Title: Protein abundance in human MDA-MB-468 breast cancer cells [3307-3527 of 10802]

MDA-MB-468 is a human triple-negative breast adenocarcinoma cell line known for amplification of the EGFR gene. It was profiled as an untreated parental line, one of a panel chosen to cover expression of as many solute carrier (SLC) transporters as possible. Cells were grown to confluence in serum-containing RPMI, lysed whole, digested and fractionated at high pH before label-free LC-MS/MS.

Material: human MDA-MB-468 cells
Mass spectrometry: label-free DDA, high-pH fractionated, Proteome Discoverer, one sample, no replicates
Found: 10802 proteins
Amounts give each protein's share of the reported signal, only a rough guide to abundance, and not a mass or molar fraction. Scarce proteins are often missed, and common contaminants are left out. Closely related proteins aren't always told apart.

MAPK9 Mitogen-activated protein kinase 9	40 ppm
MICAL1 [F-actin]-monooxygenase MICAL1	40 ppm
APOOL MICOS complex subunit MIC27	40 ppm
PRIM1 DNA primase small subunit	40 ppm
STX17 Syntaxin-17	40 ppm
ZNF318 Zinc finger protein 318	40 ppm
GCA Grancalcin	40 ppm
POLR2G DNA-directed RNA polymerase II subunit RPB7	40 ppm
LCLAT1 Lysocardiolipin acyltransferase 1	40 ppm
KMT2D Histone-lysine N-methyltransferase 2D	40 ppm
SPECC1 Cytospin-B	40 ppm
DPM3 Dolichol-phosphate mannosyltransferase subunit 3	40 ppm
MTCH1 Mitochondrial carrier homolog 1	39 ppm
CHID1 Chitinase domain-containing protein 1	39 ppm
ERCC2 General transcription and DNA repair factor IIH helicase subunit XPD	39 ppm
CRYBG2 Beta/gamma crystallin domain-containing protein 2	39 ppm
PIH1D1 PIH1 domain-containing protein 1	39 ppm
NSA2 Ribosome biogenesis protein NSA2 homolog	39 ppm
ARPIN Arpin	39 ppm
ALAD Delta-aminolevulinic acid dehydratase	39 ppm
MRPL57 Large ribosomal subunit protein mL63	39 ppm
NGDN Neuroguidin	39 ppm
ALG8 Dolichyl pyrophosphate Glc1Man9GlcNAc2 alpha-1,3-glucosyltransferase	39 ppm
XRN1 5'-3' exoribonuclease 1	39 ppm
DTD1 D-aminoacyl-tRNA deacylase 1	39 ppm
CRYBG3 Very large A-kinase anchor protein	39 ppm
MRPS24 Small ribosomal subunit protein uS3m	39 ppm
AIF1L Allograft inflammatory factor 1-like	39 ppm
VPS52 Vacuolar protein sorting-associated protein 52 homolog	39 ppm
PAXBP1 PAX3- and PAX7-binding protein 1	39 ppm
PARG Poly(ADP-ribose) glycohydrolase	39 ppm
TRAPPC10 Trafficking protein particle complex subunit 10	39 ppm
ARHGEF5 Rho guanine nucleotide exchange factor 5	39 ppm
TMEM209 Transmembrane protein 209	39 ppm
FGD4 FYVE, RhoGEF and PH domain-containing protein 4	39 ppm
DENND4C DENN domain-containing protein 4C	39 ppm
RABEP2 Rab GTPase-binding effector protein 2	39 ppm
FANCI Fanconi anemia group I protein	39 ppm
ADAM15 Disintegrin and metalloproteinase domain-containing protein 15	39 ppm
STRIP1 Striatin-interacting protein 1	39 ppm
MX1 Interferon-induced GTP-binding protein Mx1	39 ppm
NFRKB Nuclear factor related to kappa-B-binding protein	39 ppm
WARS2 Tryptophan--tRNA ligase, mitochondrial	39 ppm
SLC5A6 Sodium-dependent multivitamin transporter	39 ppm
RHOT2 Mitochondrial Rho GTPase 2	39 ppm
MAP2K3 Dual specificity mitogen-activated protein kinase kinase 3	39 ppm
RBM7 RNA-binding protein 7	39 ppm
TARBP1 tRNA (guanosine(18)-2'-O)-methyltransferase TARBP1	39 ppm
DOCK6 Dedicator of cytokinesis protein 6	39 ppm
DUSP3 Dual specificity protein phosphatase 3	39 ppm
RGS10 Regulator of G-protein signaling 10	39 ppm
UBA5 Ubiquitin-like modifier-activating enzyme 5	39 ppm
TXNDC12 Thioredoxin domain-containing protein 12	39 ppm
DYNLRB1 Dynein light chain roadblock-type 1	39 ppm
DMAP1 DNA methyltransferase 1-associated protein 1	39 ppm
INTS13 Integrator complex subunit 13	39 ppm
CRYZL1 Quinone oxidoreductase-like protein 1	39 ppm
RCOR1 REST corepressor 1	39 ppm
LPGAT1 Acyl-CoA:lysophosphatidylglycerol acyltransferase 1	39 ppm
NPC2 NPC intracellular cholesterol transporter 2	39 ppm
ARL6IP5 PRA1 family protein 3	38 ppm
GPX8 Probable glutathione peroxidase 8	38 ppm
ERLIN1 Erlin-1	38 ppm
STRN3 Striatin-3	38 ppm
MELK Maternal embryonic leucine zipper kinase	38 ppm
SAP130 Histone deacetylase complex subunit SAP130	38 ppm
SLC25A4 ADP/ATP translocase 1	38 ppm
PTMS Parathymosin	38 ppm
MID1 E3 ubiquitin-protein ligase Midline-1	38 ppm
HCCS Holocytochrome c-type synthase	38 ppm
MED14 Mediator of RNA polymerase II transcription subunit 14	38 ppm
SIRT6 NAD-dependent protein deacylase sirtuin-6	38 ppm
RING1 E3 ubiquitin-protein ligase RING1	38 ppm
ABHD12 Lysophosphatidylserine lipase ABHD12	38 ppm
CIP2A Protein CIP2A	38 ppm
RND3 Rho-related GTP-binding protein RhoE	38 ppm
TRIM22 E3 ubiquitin-protein ligase TRIM22	38 ppm
ARMH3 Armadillo-like helical domain-containing protein 3	38 ppm
FAM111A Serine protease FAM111A	38 ppm
ENY2 Transcription and mRNA export factor ENY2	38 ppm
ATG16L1 Autophagy-related protein 16-1	38 ppm
LZTS3 Leucine zipper putative tumor suppressor 3	38 ppm
ARL6IP4 ADP-ribosylation factor-like protein 6-interacting protein 4	38 ppm
KCNN4 Intermediate conductance calcium-activated potassium channel protein 4	38 ppm
SCLY Selenocysteine lyase	38 ppm
VTCN1 V-set domain-containing T-cell activation inhibitor 1	38 ppm
FAM91A1 Protein FAM91A1	38 ppm
MED23 Mediator of RNA polymerase II transcription subunit 23	38 ppm
PAPOLA Poly(A) polymerase alpha	38 ppm
MYO5A Unconventional myosin-Va	38 ppm
DPH5 Diphthine methyl ester synthase	38 ppm
MED15 Mediator of RNA polymerase II transcription subunit 15	38 ppm
PON3 Serum paraoxonase/lactonase 3	38 ppm
CCDC88C Protein Daple	38 ppm
DIP2A Disco-interacting protein 2 homolog A	38 ppm
SH2D4A SH2 domain-containing protein 4A	38 ppm
SLC27A3 Long-chain fatty acid transport protein 3	38 ppm
PBXIP1 Pre-B-cell leukemia transcription factor-interacting protein 1	38 ppm
TASOR2 Protein TASOR 2	38 ppm
NIPSNAP3A Protein NipSnap homolog 3A	38 ppm
MTM1 Myotubularin	38 ppm
C2orf49 Ashwin	38 ppm
HECTD3 E3 ubiquitin-protein ligase HECTD3	38 ppm
HAX1 HCLS1-associated protein X-1	38 ppm
CENPV Centromere protein V	38 ppm
RABEP1 Rab GTPase-binding effector protein 1	38 ppm
POLR3C DNA-directed RNA polymerase III subunit RPC3	38 ppm
ENOPH1 Enolase-phosphatase E1	38 ppm
IGSF3 Immunoglobulin superfamily member 3	38 ppm
NDUFB7 NADH dehydrogenase [ubiquinone] 1 beta subcomplex subunit 7	38 ppm
SRC Proto-oncogene tyrosine-protein kinase Src	37 ppm
FAM3A Protein FAM3A	37 ppm
NOTCH2 Neurogenic locus notch homolog protein 2	37 ppm
MRPL30 Large ribosomal subunit protein uL30m	37 ppm
DYRK1A Dual specificity tyrosine-phosphorylation-regulated kinase 1A	37 ppm
ARIH1 E3 ubiquitin-protein ligase ARIH1	37 ppm
RBM42 RNA-binding protein 42	37 ppm
INTS7 Integrator complex subunit 7	37 ppm
ZNF106 Zinc finger protein 106	37 ppm
MTIF2 Translation initiation factor IF-2, mitochondrial	37 ppm
SUDS3 Sin3 histone deacetylase corepressor complex component SDS3	37 ppm
CHAF1A Chromatin assembly factor 1 subunit A	37 ppm
PRAG1 Inactive tyrosine-protein kinase PRAG1	37 ppm
TOE1 Target of EGR1 protein 1	37 ppm
STX4 Syntaxin-4	37 ppm
ABCB6 ATP-binding cassette sub-family B member 6	37 ppm
WIPF2 WAS/WASL-interacting protein family member 2	37 ppm
STARD10 START domain-containing protein 10	37 ppm
LACTB Serine beta-lactamase-like protein LACTB, mitochondrial	37 ppm
QRICH1 Transcriptional regulator QRICH1	37 ppm
TRIT1 tRNA dimethylallyltransferase	37 ppm
LMAN2L VIP36-like protein	37 ppm
VPS16 Vacuolar protein sorting-associated protein 16 homolog	37 ppm
MRPL28 Large ribosomal subunit protein bL28m	37 ppm
PON2 Serum paraoxonase/arylesterase 2	37 ppm
LZIC Protein LZIC	37 ppm
TRADD Tumor necrosis factor receptor type 1-associated DEATH domain protein	37 ppm
PROM2 Prominin-2	37 ppm
MADD MAP kinase-activating death domain protein	37 ppm
FARP1 FERM, ARHGEF and pleckstrin domain-containing protein 1	37 ppm
MRPS17 Small ribosomal subunit protein uS17m	37 ppm
TSC22D4 TSC22 domain family protein 4	37 ppm
PAWR PRKC apoptosis WT1 regulator protein	37 ppm
CTNNA1 Catenin alpha-1	37 ppm
MYD88 Myeloid differentiation primary response protein MyD88	37 ppm
MKLN1 Muskelin	37 ppm
IFI30 Gamma-interferon-inducible lysosomal thiol reductase	37 ppm
SPG7 Mitochondrial inner membrane m-AAA protease component paraplegin	37 ppm
DHX37 Probable ATP-dependent RNA helicase DHX37	37 ppm
NR2C2 Nuclear receptor subfamily 2 group C member 2	37 ppm
RPL39 Large ribosomal subunit protein eL39	37 ppm
ADA Adenosine deaminase	37 ppm
SH3BGRL3 SH3 domain-binding glutamic acid-rich-like protein 3	37 ppm
TWNK Twinkle mtDNA helicase	37 ppm
MYEF2 Myelin expression factor 2	37 ppm
NDUFA7 NADH dehydrogenase [ubiquinone] 1 alpha subcomplex subunit 7	37 ppm
DNAJC11 DnaJ homolog subfamily C member 11	37 ppm
USP36 Ubiquitin carboxyl-terminal hydrolase 36	37 ppm
TFB1M Dimethyladenosine transferase 1, mitochondrial	37 ppm
MPC2 Mitochondrial pyruvate carrier 2	37 ppm
SPC24 Kinetochore protein Spc24	37 ppm
MARCHF5 E3 ubiquitin-protein ligase MARCHF5	37 ppm
LAMC1 Laminin subunit gamma-1	37 ppm
CLMN Calmin	37 ppm
MTMR6 Phosphatidylinositol-3,5-bisphosphate 3-phosphatase MTMR6	37 ppm
CLSPN Claspin	37 ppm
DNAAF10 Dynein axonemal assembly factor 10	37 ppm
PPP1R12C Protein phosphatase 1 regulatory subunit 12C	36 ppm
BDH1 D-beta-hydroxybutyrate dehydrogenase, mitochondrial	36 ppm
SMYD2 N-lysine methyltransferase SMYD2	36 ppm
NCOA3 Nuclear receptor coactivator 3	36 ppm
NUB1 NEDD8 ultimate buster 1	36 ppm
PPP1R9B Neurabin-2	36 ppm
RARS2 Probable arginine--tRNA ligase, mitochondrial	36 ppm
TTC27 Tetratricopeptide repeat protein 27	36 ppm
MYO10 Unconventional myosin-X	36 ppm
ASCC2 Activating signal cointegrator 1 complex subunit 2	36 ppm
IL18 Interleukin-18	36 ppm
CHUK Inhibitor of nuclear factor kappa-B kinase subunit alpha	36 ppm
VPS13A Intermembrane lipid transfer protein VPS13A	36 ppm
PALS1 Protein PALS1	36 ppm
AP3S1 AP-3 complex subunit sigma-1	36 ppm
ACAD8 Isobutyryl-CoA dehydrogenase, mitochondrial	36 ppm
CENPB Major centromere autoantigen B	36 ppm
PRODH Proline dehydrogenase 1, mitochondrial	36 ppm
METTL16 RNA N(6)-adenosine-methyltransferase METTL16	36 ppm
DHRS7B Dehydrogenase/reductase SDR family member 7B	36 ppm
PITPNA Phosphatidylinositol transfer protein alpha isoform	36 ppm
HOMER1 Homer protein homolog 1	36 ppm
NDUFAF3 NADH dehydrogenase [ubiquinone] 1 alpha subcomplex assembly factor 3	36 ppm
CORO1A Coronin-1A	36 ppm
SHROOM3 Protein Shroom3	36 ppm
MORF4L2 Mortality factor 4-like protein 2	36 ppm
SIGMAR1 Sigma non-opioid intracellular receptor 1	36 ppm
DNAJB6 DnaJ homolog subfamily B member 6	36 ppm
CDK9 Cyclin-dependent kinase 9	36 ppm
FADD FAS-associated death domain protein	36 ppm
ARHGEF7 Rho guanine nucleotide exchange factor 7	36 ppm
CYB5R4 Cytochrome b5 reductase 4	36 ppm
MTR Methionine synthase	36 ppm
ZNF148 Zinc finger protein 148	36 ppm
MTMR3 Phosphatidylinositol-3,5-bisphosphate 3-phosphatase MTMR3	36 ppm
ADAM17 Disintegrin and metalloproteinase domain-containing protein 17	36 ppm
NUP58 Nucleoporin p58/p45	36 ppm
VGLL1 Transcription cofactor vestigial-like protein 1	36 ppm
MRPL49 Large ribosomal subunit protein mL49	36 ppm
PDE4DIP Myomegalin	36 ppm
TMEM87A Transmembrane protein 87A	36 ppm
GID8 Glucose-induced degradation protein 8 homolog	36 ppm
EMC8 ER membrane protein complex subunit 8	36 ppm
MON1B Vacuolar fusion protein MON1 homolog B	36 ppm
PEX6 Peroxisomal ATPase PEX6	36 ppm
ITGB6 Integrin beta-6	36 ppm
CEP41 Centrosomal protein of 41 kDa	36 ppm
TM9SF4 Transmembrane 9 superfamily member 4	36 ppm
AATF Protein AATF	36 ppm
IVL Involucrin	36 ppm
UBXN6 UBX domain-containing protein 6	36 ppm
NUF2 Kinetochore protein Nuf2	36 ppm
IFT122 Intraflagellar transport protein 122 homolog	35 ppm
OTUD4 OTU domain-containing protein 4	35 ppm